Mus musculus Vax2 – Ventral anterior homeobox 2

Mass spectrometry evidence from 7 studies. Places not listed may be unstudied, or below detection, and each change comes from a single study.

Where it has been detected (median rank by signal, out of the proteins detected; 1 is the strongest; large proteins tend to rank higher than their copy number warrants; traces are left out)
retina [rank 2800 of 4500 (5 studies, 1600 to 3600)]

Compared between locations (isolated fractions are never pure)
Mus musculus | outer nuclear layer vs photoreceptor segments, in control mice | 2.1× higher (n=6)

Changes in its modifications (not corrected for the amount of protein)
S225 phosphorylation (Q9WTP9): hippocampus of adult male C57BL/6N mice | pilocarpine-induced status epilepticus vs mock treatment, both 4 h after, diazepam given to both | 1.4× higher (n=4)